# Sus scrofa FBXO3, F-box only protein 3

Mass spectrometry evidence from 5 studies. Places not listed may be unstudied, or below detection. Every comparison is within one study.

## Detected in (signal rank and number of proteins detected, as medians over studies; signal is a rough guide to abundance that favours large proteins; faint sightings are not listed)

  pituitary gland [rank 1300 of 6400 (1 study)]
  caudate nucleus [rank 2200 of 5100 (1 study)]
  pancreatic ductal organoids [rank 4100 of 8300 (1 study)]
  cerebral cortex [rank 3200 of 4600 (1 study)]
  pancreas [rank 4200 of 6900 (1 study)]
  anterior pituitary cells [rank 4100 of 6400 (1 study)]